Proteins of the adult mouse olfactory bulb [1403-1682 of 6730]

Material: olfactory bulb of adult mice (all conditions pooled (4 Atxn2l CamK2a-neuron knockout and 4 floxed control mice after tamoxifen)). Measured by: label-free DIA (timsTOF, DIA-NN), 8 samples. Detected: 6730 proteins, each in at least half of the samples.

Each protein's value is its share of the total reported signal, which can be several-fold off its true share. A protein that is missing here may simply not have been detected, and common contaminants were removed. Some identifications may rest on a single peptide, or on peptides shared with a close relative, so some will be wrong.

| gene name | description | abundance (ppm) | detected in |
| --- | --- | --- | --- |
| RPS26 |  | 120 | 8/8 |
| PTRH2 |  | 120 | 8/8 |
| ALCAM |  | 120 | 8/8 |
| ELFN2 |  | 120 | 8/8 |
| ROMO1 |  | 120 | 8/8 |
| HNRNPUL1 |  | 120 | 8/8 |
| PRRT3 |  | 120 | 8/8 |
| TNIK |  | 120 | 8/8 |
| OPCML |  | 120 | 8/8 |
| PPFIA2 |  | 120 | 8/8 |
| SMARCC2 |  | 120 | 8/8 |
| RASGRF2 |  | 120 | 8/8 |
| GRIA1 |  | 120 | 8/8 |
| CDC5L |  | 120 | 8/8 |
| ACTN3 |  | 120 | 5/8 |
| CSE1L |  | 120 | 8/8 |
| AGL |  | 120 | 8/8 |
| HINT1 |  | 120 | 8/8 |
| VPS50 |  | 120 | 8/8 |
| PPP1R12A |  | 120 | 8/8 |
| IQGAP1 |  | 120 | 8/8 |
| RP2 |  | 120 | 8/8 |
| ALAD |  | 120 | 8/8 |
| HMOX2 |  | 120 | 8/8 |
| USO1 |  | 120 | 8/8 |
| CAMK1 |  | 120 | 8/8 |
| ASTN1 |  | 120 | 8/8 |
| LANCL1 |  | 120 | 8/8 |
| CDC42EP4 |  | 120 | 8/8 |
| ABR |  | 120 | 8/8 |
| BROX |  | 120 | 8/8 |
| SNCB |  | 120 | 8/8 |
| SHOC2 |  | 120 | 8/8 |
| MTHFD1 |  | 120 | 8/8 |
| NCEH1 |  | 120 | 8/8 |
| NOVA2 |  | 120 | 8/8 |
| DHX15 |  | 120 | 8/8 |
| ALDH7A1 |  | 120 | 8/8 |
| OSBPL1A |  | 120 | 8/8 |
| QKI |  | 120 | 8/8 |
| CUL1 |  | 120 | 8/8 |
| LACTB |  | 120 | 8/8 |
| HDLBP |  | 120 | 8/8 |
| EIF3B |  | 120 | 8/8 |
| ACSBG1 |  | 120 | 8/8 |
| NUDC |  | 120 | 8/8 |
| SNRPE |  | 120 | 8/8 |
| HNRNPH1 |  | 120 | 8/8 |
| PIN1 |  | 120 | 8/8 |
| SNX4 |  | 120 | 8/8 |
| GAP43 |  | 120 | 8/8 |
| SH3GL3 |  | 120 | 8/8 |
| UFC1 |  | 120 | 8/8 |
| DIRAS1 |  | 120 | 8/8 |
| ZNF207 |  | 120 | 8/8 |
| MYO1D |  | 120 | 8/8 |
| UBE2R2 |  | 120 | 8/8 |
| NFS1 |  | 120 | 8/8 |
| XPO1 |  | 120 | 8/8 |
| STXBP5L |  | 120 | 8/8 |
| EIPR1 |  | 120 | 8/8 |
| SF3B2 |  | 120 | 8/8 |
| NUMBL |  | 120 | 8/8 |
| DNAJC13 |  | 120 | 8/8 |
| EIF4A2 |  | 120 | 8/8 |
| RPL23 |  | 120 | 8/8 |
| GNL1 |  | 120 | 8/8 |
| GTF2I |  | 120 | 8/8 |
| TANC2 |  | 120 | 8/8 |
| CHMP2B |  | 120 | 8/8 |
| GNA13 |  | 120 | 8/8 |
| FARSB |  | 120 | 8/8 |
| AP1G1 |  | 120 | 8/8 |
| CUL5 |  | 120 | 8/8 |
| CAB39 |  | 120 | 8/8 |
| CHGA |  | 120 | 8/8 |
| SAR1A |  | 120 | 8/8 |
| DRG2 |  | 120 | 8/8 |
| EPRS1 |  | 120 | 8/8 |
| ADAP1 |  | 120 | 8/8 |
| CARTPT |  | 110 | 8/8 |
| NADK2 |  | 110 | 8/8 |
| TCEA1 |  | 110 | 8/8 |
| USP46 |  | 110 | 8/8 |
| MYDGF |  | 110 | 8/8 |
| PPP2R5C |  | 110 | 8/8 |
| SH3GLB1 |  | 110 | 8/8 |
| SLC32A1 |  | 110 | 8/8 |
| SAR1B |  | 110 | 8/8 |
| COX5A |  | 110 | 8/8 |
| ELOB |  | 110 | 8/8 |
| TRAF3 |  | 110 | 8/8 |
| UPF1 |  | 110 | 8/8 |
| WNK1 |  | 110 | 8/8 |
| ACIN1 |  | 110 | 8/8 |
| PPT1 |  | 110 | 8/8 |
| MARK1 |  | 110 | 8/8 |
| HAS1 |  | 110 | 8/8 |
| AIMP2 |  | 110 | 8/8 |
| PURG |  | 110 | 8/8 |
| MYH14 |  | 110 | 8/8 |
| DNAJA4 |  | 110 | 8/8 |
| SPAG9 |  | 110 | 8/8 |
| GPRC5B |  | 110 | 8/8 |
| EHD1 |  | 110 | 8/8 |
| ACAA1 |  | 110 | 8/8 |
| SORCS2 |  | 110 | 8/8 |
| NEGR1 |  | 110 | 8/8 |
| AP1S2 |  | 110 | 8/8 |
| PLPBP |  | 110 | 8/8 |
| DPY30 |  | 110 | 8/8 |
| ALDH1A1 |  | 110 | 8/8 |
| TIAM2 |  | 110 | 8/8 |
| UBE2Q1 |  | 110 | 8/8 |
| SLC2A1 |  | 110 | 8/8 |
| SRSF2 |  | 110 | 8/8 |
| EMC1 |  | 110 | 8/8 |
| CDC37 |  | 110 | 8/8 |
| WDR44 |  | 110 | 8/8 |
| UBE3A |  | 110 | 8/8 |
| SEC61B |  | 110 | 8/8 |
| PREPL |  | 110 | 8/8 |
| THOP1 |  | 110 | 8/8 |
| CKM |  | 110 | 8/8 |
| AHNAK |  | 110 | 8/8 |
| PPP1R2 |  | 110 | 8/8 |
| LTA4H |  | 110 | 8/8 |
| CDK17 |  | 110 | 8/8 |
| PSMD4 |  | 110 | 8/8 |
| PDE1A |  | 110 | 8/8 |
| SEPTIN6 |  | 110 | 8/8 |
| GANAB |  | 110 | 8/8 |
| OTUD6B |  | 110 | 8/8 |
| PGLS |  | 110 | 8/8 |
| CAMKK2 |  | 110 | 8/8 |
| SYNRG |  | 110 | 8/8 |
| PRPF6 |  | 110 | 8/8 |
| PGM2L1 |  | 110 | 8/8 |
| ABLIM2 |  | 110 | 8/8 |
| BCLAF1 |  | 110 | 8/8 |
| C1QB |  | 110 | 8/8 |
| PSMD14 |  | 110 | 8/8 |
| ARFIP2 |  | 110 | 8/8 |
| CLIP1 |  | 110 | 8/8 |
| PRPF19 |  | 110 | 8/8 |
| FSTL5 |  | 110 | 8/8 |
| ZRANB2 |  | 110 | 8/8 |
| PDE10A |  | 110 | 8/8 |
| PDIA6 |  | 110 | 8/8 |
| PUF60 |  | 110 | 8/8 |
| CD2BP2 |  | 110 | 6/8 |
| TARS1 |  | 110 | 8/8 |
| SH3BGRL2 |  | 110 | 8/8 |
| EHD4 |  | 110 | 8/8 |
| DCTN6 |  | 110 | 8/8 |
| SF1 |  | 110 | 8/8 |
| RASA3 |  | 110 | 8/8 |
| SEC14L2 |  | 110 | 8/8 |
| BRAF |  | 110 | 8/8 |
| MTX2 |  | 110 | 8/8 |
| EIF4G2 |  | 110 | 8/8 |
| CSNK2A2 |  | 100 | 8/8 |
| HPCA |  | 100 | 8/8 |
| TJP1 |  | 100 | 8/8 |
| EML1 |  | 100 | 8/8 |
| SLC30A9 |  | 100 | 8/8 |
| CSDC2 |  | 100 | 8/8 |
| LRRC7 |  | 100 | 8/8 |
| BLVRA |  | 100 | 8/8 |
| LSM4 |  | 100 | 8/8 |
| STK24 |  | 100 | 8/8 |
| GRPEL1 |  | 100 | 8/8 |
| EXOC4 |  | 100 | 8/8 |
| DNAL1 |  | 100 | 8/8 |
| NEDD8 |  | 100 | 8/8 |
| ERH |  | 100 | 7/8 |
| RABGAP1 |  | 100 | 8/8 |
| OSBPL8 |  | 100 | 8/8 |
| LSM7 |  | 100 | 8/8 |
| LGALS1 |  | 100 | 8/8 |
| ELAVL3 |  | 100 | 8/8 |
| BTF3 |  | 100 | 8/8 |
| SETD7 |  | 100 | 8/8 |
| CNPY2 |  | 100 | 8/8 |
| PLXNA4 |  | 100 | 8/8 |
| SLC7A14 |  | 100 | 8/8 |
| FERMT2 |  | 100 | 8/8 |
| DDX6 |  | 100 | 8/8 |
| NOS1 |  | 100 | 8/8 |
| TM9SF2 |  | 100 | 8/8 |
| APMAP |  | 100 | 8/8 |
| PDK3 |  | 100 | 8/8 |
| DST |  | 100 | 8/8 |
| BRSK2 |  | 100 | 8/8 |
| PGM3 |  | 100 | 8/8 |
| PNP |  | 100 | 8/8 |
| SUMO3 |  | 100 | 8/8 |
| TOMM34 |  | 100 | 8/8 |
| CTNNBL1 |  | 100 | 8/8 |
| CEP170 |  | 100 | 8/8 |
| SYT2 |  | 100 | 8/8 |
| MICU3 |  | 100 | 8/8 |
| RAPGEF4 |  | 100 | 8/8 |
| ARHGAP35 |  | 100 | 8/8 |
| CUL4B |  | 100 | 8/8 |
| HCFC1 |  | 100 | 8/8 |
| ERP44 |  | 100 | 8/8 |
| CLNS1A |  | 100 | 8/8 |
| PARVA |  | 100 | 8/8 |
| ERP29 |  | 100 | 8/8 |
| KCNA1 |  | 100 | 8/8 |
| DNAJC11 |  | 100 | 8/8 |
| ADAM23 |  | 100 | 8/8 |
| PDE4A |  | 100 | 8/8 |
| EIF3E |  | 100 | 8/8 |
| CACNB4 |  | 100 | 8/8 |
| PTPRN |  | 99 | 8/8 |
| CNTFR |  | 99 | 8/8 |
| TM9SF3 |  | 99 | 8/8 |
| PTPN5 |  | 99 | 8/8 |
| ITM2C |  | 99 | 8/8 |
| TXNDC12 |  | 99 | 8/8 |
| RABGGTA |  | 99 | 8/8 |
| GCLC |  | 99 | 8/8 |
| CACNB3 |  | 99 | 8/8 |
| PFDN2 |  | 98 | 8/8 |
| WDR48 |  | 98 | 8/8 |
| PPIF |  | 98 | 8/8 |
| TBCB |  | 98 | 8/8 |
| APBB1 |  | 98 | 8/8 |
| EHBP1 |  | 98 | 8/8 |
| SYT6 |  | 98 | 8/8 |
| BOLA3 |  | 98 | 8/8 |
| VPS26B |  | 98 | 8/8 |
| KCNMA1 |  | 98 | 8/8 |
| VPS26C |  | 98 | 8/8 |
| CADM4 |  | 98 | 8/8 |
| ERC1 |  | 98 | 8/8 |
| GLG1 |  | 97 | 8/8 |
| SCP2 |  | 97 | 8/8 |
| ABCF1 |  | 97 | 8/8 |
| HMGA1 |  | 97 | 8/8 |
| SACM1L |  | 97 | 8/8 |
| VAC14 |  | 97 | 8/8 |
| SLC27A1 |  | 97 | 8/8 |
| LLGL1 |  | 97 | 8/8 |
| PLCXD3 |  | 97 | 8/8 |
| LUC7L3 |  | 97 | 8/8 |
| IMPDH2 |  | 97 | 8/8 |
| MFN2 |  | 97 | 8/8 |
| PYM1 |  | 96 | 8/8 |
| RDH14 |  | 96 | 8/8 |
| PPA2 |  | 96 | 8/8 |
| ADGRL3 |  | 96 | 8/8 |
| DYNLT1 |  | 96 | 8/8 |
| VPS26A |  | 96 | 8/8 |
| PHF24 |  | 96 | 8/8 |
| MTFR1L |  | 96 | 8/8 |
| NCBP1 |  | 96 | 8/8 |
| FUNDC2 |  | 96 | 8/8 |
| PTPRS |  | 96 | 8/8 |
| CCAR1 |  | 96 | 8/8 |
| VWA8 |  | 96 | 8/8 |
| DCTN5 |  | 96 | 8/8 |
| SRI |  | 96 | 8/8 |
| AK5 |  | 95 | 8/8 |
| fam177a1 | Family with sequence similarity 177 member A1 | 95 | 8/8 |
| NMT1 |  | 95 | 8/8 |
| ATCAY |  | 95 | 8/8 |
| RAB3GAP1 |  | 95 | 8/8 |
| ATAD1 |  | 95 | 8/8 |
| FN3K |  | 95 | 8/8 |
| ITPR1 |  | 95 | 8/8 |
| RBP1 |  | 95 | 8/8 |
| TIMM22 |  | 95 | 8/8 |
| SORBS2 |  | 95 | 8/8 |
| SEC24C |  | 94 | 8/8 |
| GUCY1B1 |  | 94 | 8/8 |
| HUWE1 |  | 94 | 8/8 |
| SERPINH1 |  | 94 | 8/8 |